== Proteome of the human colorectal adenoma cell line PC/AA/C1 (1 to 521 of 6776) ==

PC/AA/C1 is a cell line derived from a human colorectal adenoma. The cells were grown in medium with fetal bovine serum, hydrocortisone and insulin. Whole-cell lysate was analysed.

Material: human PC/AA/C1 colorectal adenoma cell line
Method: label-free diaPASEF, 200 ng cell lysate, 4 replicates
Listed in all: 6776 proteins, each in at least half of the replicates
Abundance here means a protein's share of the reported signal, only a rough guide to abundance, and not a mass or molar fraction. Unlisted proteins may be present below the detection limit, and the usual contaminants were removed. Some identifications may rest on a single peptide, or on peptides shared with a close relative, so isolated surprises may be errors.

symbol	share (%)
ACTB	1.4
KRT18	0.74
S100A14	0.71
COX7C	0.71
PSAP	0.69
H2BC26	0.65
KRT19	0.64
S100A11	0.63
KRT8	0.61
TIMM13	0.55
S100A6	0.54
S100P	0.52
COX5B	0.52
PDIA3	0.51
HSPE1	0.5
HSPA9	0.49
TPM4	0.48
P4HB	0.47
PGRMC1	0.47
TPM1	0.46
TXNDC12	0.45
LGALS3BP	0.45
MYL6	0.45
LGALS3	0.44
LAMP2	0.44
PPA2	0.43
MYL12B/MYL12A	0.43
DPEP1	0.42
SFN	0.42
BANF1	0.4
PRKCSH	0.4
S100A10	0.39
SCARB2	0.39
HSPD1	0.37
CLIC1	0.37
PRDX4	0.36
RCN1	0.35
ATP5F1D	0.34
PPIA	0.34
CEACAM5	0.34
ANP32A	0.33
TPM3	0.33
ERP29	0.32
CTSB	0.32
HNRNPK	0.32
MDH2	0.31
CALU	0.31
AK2	0.3
AGR2	0.3
YWHAE	0.3
CYB5B	0.29
CNPY2	0.28
ANXA2	0.28
COX7A2	0.27
SSR1	0.26
SSBP1	0.26
VSNL1	0.26
PFN1	0.26
H2AC21	0.26
CANX	0.25
HSPA5	0.25
RPSA	0.25
PDLIM1	0.25
GGH	0.24
PPIB	0.24
COX5A	0.24
ATP5PD	0.23
AK3	0.23
HEXB	0.23
COX6B1	0.22
FUBP1	0.22
PSME1	0.22
YWHAZ	0.22
NPM1	0.21
PTMS	0.21
HNRNPAB	0.21
CYCS	0.21
AHNAK	0.21
DNASE2	0.21
HINT1	0.2
PRDX3	0.2
SRSF3	0.2
PRDX5	0.2
HNRNPD	0.19
HNRNPDL	0.19
TXN	0.19
RPLP2	0.19
SCP2	0.19
CMPK1	0.19
ST13	0.19
CLTA	0.18
FUBP3	0.18
MUC13	0.18
TPI1	0.18
H2BC12/H2BC12L/H2BC5/…	0.18
S100A16	0.18
CALR	0.18
SLC1A5	0.18
NDUFV2	0.17
LMNA	0.17
HNRNPA2B1	0.17
C1QBP	0.17
ATP5ME	0.17
COA6	0.17
ATP5PF	0.16
BSG	0.16
YWHAB	0.16
ATP1A1	0.16
RPS12	0.16
HSPA1A	0.16
NDUFA4	0.16
PGRMC2	0.16
CALM1/CALM2/CALM3	0.16
TFF3	0.16
RAD23B	0.16
RPS21	0.16
STIP1	0.16
TIMM8A	0.16
PRDX6	0.16
ACTA2	0.16
SF3B2	0.15
UBE2I	0.15
NUCKS1	0.15
TRIM28	0.15
GNS	0.15
CLTB	0.15
STOML2	0.15
TUBB4B	0.15
EIF5A	0.15
RPS28	0.15
RNASET2	0.15
CSTF2	0.15
KRT20	0.15
SRSF1	0.15
KHSRP	0.15
ETFA	0.14
MYL6B	0.14
ETFB	0.14
SRI	0.14
GRPEL1	0.14
TPD52L2	0.14
SRSF9	0.14
HSPA6	0.14
NDUFA8	0.14
HSP90B1	0.14
NDUFAF2	0.13
EIF4B	0.13
SKP1	0.13
MIF	0.13
PAFAH1B2	0.13
H2AC11/H2AC7/H2AC20/…	0.13
MRPL50	0.13
UQCRB	0.13
CTSD	0.13
PML	0.13
BCAP31	0.12
RPLP1	0.12
LAMP1	0.12
NDUFA2	0.12
MLEC	0.12
RPS8	0.12
MYL9	0.12
CKMT1A	0.12
DAZAP1	0.12
ACP1	0.12
ANXA3	0.12
VAPB	0.12
TMSB4X	0.12
ATP5F1B	0.11
ITGB1	0.11
SRP9	0.11
POF1B	0.11
SLC3A2	0.11
TXNDC5	0.11
DIABLO	0.11
FKBP10	0.11
SET	0.11
LASP1	0.11
IDH3A	0.11
CHCHD3	0.11
EEF1B2	0.11
ARPC3	0.11
HDGF	0.11
SNU13	0.11
TAGLN2	0.11
MARCKSL1	0.11
YWHAG	0.11
CAST	0.1
PCBP1	0.1
COX4I1	0.1
TPR	0.1
FKBP1A	0.1
CUTA	0.1
EEF1D	0.1
UQCRFS1	0.1
SAFB	0.1
S100A4	0.1
CAPNS1	0.1
TIMM9	0.1
PPA1	0.1
UBE2V1	0.1
PCBD1	0.1
CBX3	0.1
MT-ATP8	0.099
DYNLRB1	0.099
HINT2	0.099
NDUFS8	0.098
CSTB	0.098
FAM136A	0.097
ERO1A	0.096
HLA-A	0.096
NUCB1	0.096
CSTF2T	0.096
CIB1	0.096
FUS	0.096
ATP5F1A	0.095
MYL3	0.095
PHB1	0.095
MAVS	0.094
PRDX1	0.093
VDAC1	0.092
CAPRIN1	0.092
TPP1	0.091
PDIA4	0.091
RPS27A	0.09
PHF5A	0.09
FLNA	0.089
UFM1	0.089
ZNF207	0.089
MISP	0.088
TRIAP1	0.087
SOD2	0.087
NCSTN	0.087
MARCKS	0.086
PARK7	0.086
PAFAH1B3	0.085
UBE2N	0.085
TIMM10	0.085
RAB10	0.085
TAF15	0.084
PRDX2	0.083
HSPA8	0.083
TSPAN8	0.083
SDF2L1	0.083
TRMT112	0.083
RANBP1	0.083
ANP32B	0.083
SFPQ	0.083
EEF1A1	0.082
SUMF2	0.081
CDH1	0.081
RAB11B	0.081
ACTN4	0.081
H1-4	0.081
GLO1	0.08
GATD3	0.08
FKBP2	0.079
CHCHD4	0.079
CEACAM6	0.079
SMAGP	0.079
ANXA5	0.079
CTTN	0.079
NUTF2	0.078
CNN2	0.078
FIP1L1	0.078
FHL2	0.077
DBI	0.077
STX7	0.077
CKAP4	0.076
PLP2	0.076
MANF	0.076
ERP44	0.076
GLS	0.076
ITGA6	0.076
PSMD4	0.075
GAPDH	0.075
CDH17	0.075
MKKS	0.075
NENF	0.075
TMOD3	0.075
MRPS6	0.075
TMUB1	0.074
VAPA	0.074
LIN7C	0.074
UCHL3	0.073
ISCU	0.073
CHP1	0.073
H4C1	0.073
RTRAF	0.073
TXN2	0.073
CETN2	0.072
SLC35A4	0.072
UQCRH	0.072
MYCBP	0.072
IMMT	0.072
NHERF1	0.071
NASP	0.071
SARNP	0.071
PFDN1	0.071
MAN2B1	0.071
CLN5	0.071
ATP1B1	0.071
CS	0.071
CD59	0.07
PKM	0.07
MRPL12	0.069
MRPL53	0.069
G3BP1	0.069
AK1	0.069
NDUFS3	0.069
YWHAQ	0.068
SH3BGRL	0.068
TUBB	0.068
COX17	0.068
PLIN3	0.068
ACAT1	0.068
GOLM2	0.068
CFL1	0.067
RPS18	0.067
ASAH1	0.067
SUMO1	0.066
OCIAD1	0.066
HCFC1	0.066
HNRNPH2	0.066
PCBP2	0.065
CLDN3	0.065
TOMM22	0.065
GFER	0.064
UBQLN1	0.064
HDHD3	0.064
EIF3J	0.064
FAM169A	0.064
ALDOA	0.063
LRPAP1	0.063
ITGB4	0.063
EIF4H	0.063
TIMM8B	0.062
SRSF6	0.062
TIMM10B	0.062
GSTP1	0.062
GM2A	0.062
LAD1	0.062
RPS9	0.061
SLC12A2	0.061
ETHE1	0.061
SRSF2	0.061
PGK1	0.061
SF3B5	0.061
CMC2	0.061
DDT	0.061
IGBP1	0.06
PDAP1	0.06
ELOB	0.06
DR1	0.06
ACIN1	0.059
ATXN2L	0.059
DLD	0.059
ALDH2	0.059
BAG6	0.059
EFHD2	0.059
CD99	0.059
SERBP1	0.059
GLRX5	0.058
DNAJC8	0.058
JPT2	0.058
HNRNPH3	0.058
PSMC3	0.058
ENY2	0.058
BCL7A	0.058
PEBP1	0.058
LYPLA1	0.058
GNG12	0.057
GGT1	0.057
CHCHD2	0.057
ECI1	0.057
RPS3	0.057
BOLA2	0.057
MAX	0.056
SF1	0.056
PDCD5	0.056
CBX5	0.056
HPCAL1	0.056
SLC25A5	0.055
NSFL1C	0.055
RPRD1B	0.055
NME1	0.055
PPT1	0.055
SF3A1	0.054
RPS25	0.054
NDUFAF3	0.054
LAMTOR1	0.054
TUT4	0.054
PSME2	0.054
HNRNPC	0.054
GOT2	0.053
TOR1AIP2	0.053
ELOC	0.053
ABHD11	0.053
TBCA	0.053
AIMP2	0.053
RIDA	0.053
NDUFB8	0.052
DCTN2	0.052
EFNB1	0.052
CST3	0.052
HNRNPA1	0.052
PGLS	0.052
DPP7	0.052
FXN	0.052
CTSS	0.052
SPINT1	0.052
PDIA6	0.052
TPT1	0.052
MRPL43	0.051
SNRPGP15/SNRPG	0.051
CYC1	0.051
NDUFA5	0.051
GOLM1	0.051
PFDN2	0.051
EWSR1	0.051
RPL6	0.051
FAU	0.051
LRRFIP1	0.051
HEBP2	0.051
SAP18	0.051
AGA	0.05
DSC2	0.05
HLA-C	0.05
CYB5A	0.05
RRP15	0.05
UQCC2	0.05
PSMA5	0.05
STMN1	0.049
GSTK1	0.049
CLPP	0.049
PTTG1IP	0.049
NDUFV3	0.049
PDCD6	0.049
HCCS	0.049
FAM3C	0.049
VCP	0.049
COQ9	0.049
NDUFS6	0.049
ZNRD2	0.048
SNAP23	0.048
MRPS23	0.048
NACA	0.048
NDUFB1	0.048
PCNA	0.048
LSR	0.047
RBBP4	0.047
GRSF1	0.047
TSTD1	0.047
DCTPP1	0.047
DPM3	0.047
ATP5MG	0.047
HYOU1	0.047
GPA33	0.047
STMN2	0.047
GANAB	0.047
GRN	0.047
STX12	0.047
SPINT2	0.046
RTN4	0.046
MRPL54	0.046
SRSF7	0.046
NDUFA3	0.046
NOLC1	0.045
PPL	0.045
RBPMS	0.045
NUCB2	0.045
LSM4	0.045
CBX1	0.045
COX19	0.045
SLIRP	0.045
TSPAN1	0.045
PSMA1	0.045
PTMA	0.045
NDUFAB1	0.045
EEA1	0.045
ARPC5	0.045
FDX1	0.044
SLC2A1	0.044
EZR	0.044
MRPL49	0.044
GNG10	0.044
MIA3	0.044
TUBA1C	0.044
NUP62	0.044
IRF2BP2	0.043
HIBADH	0.043
CGN	0.043
LMNB1	0.043
NSDHL	0.043
NCL	0.043
ARFIP1	0.042
PFDN5	0.042
SUB1	0.042
SH3KBP1	0.042
POLR1D	0.042
RPL27A	0.042
LRRC59	0.042
TMEM109	0.042
SLC2A3	0.042
LSM3	0.042
ARPC5L	0.041
PCMT1	0.041
LMAN2	0.041
PFDN6	0.041
H2AZ1/H2AZ2	0.041
AIMP1	0.041
MCFD2	0.04
NUP50	0.04
PCNP	0.04
TEX264	0.04
ALDH1B1	0.04
TMPO	0.04
NEDD8	0.04
RPL26	0.04
SDF4	0.04
HSD17B10	0.04

Keratins 8, 18 and 19, S100P, S100A14, CEACAM5, AGR2 and dipeptidase 1 mark the line as colonic epithelium. Mitochondrial respiratory and ER folding proteins are also prominent.